== Gallus gallus LOC107050456, Glycogen [starch] synthase ==

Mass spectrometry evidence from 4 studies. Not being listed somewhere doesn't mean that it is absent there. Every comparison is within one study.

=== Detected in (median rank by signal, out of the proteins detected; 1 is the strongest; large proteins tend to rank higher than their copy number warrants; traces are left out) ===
breast muscle: rank 100 of 1300 (1 study)
bursa of Fabricius (Gallus gallus with Reticuloendotheliosis virus): rank 3000 of 5600 (1 study)
chondrogenic micromass culture: rank 3900 of 5900 (1 study)

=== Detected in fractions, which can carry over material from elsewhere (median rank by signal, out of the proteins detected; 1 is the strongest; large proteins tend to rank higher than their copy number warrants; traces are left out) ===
pectoralis major muscle, sarcoplasmic reticulum: rank 140 of 1700 (1 study)

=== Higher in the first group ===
day 15 vs day 1 of chondrogenic culture — chondrogenic micromass cultures from chicken embryonic limb bud chondroprogenitor cells — 3.4× (n=3)
day 6 vs day 1 of chondrogenic culture — chondrogenic micromass cultures from chicken embryonic limb bud chondroprogenitor cells — 3.9× (n=3)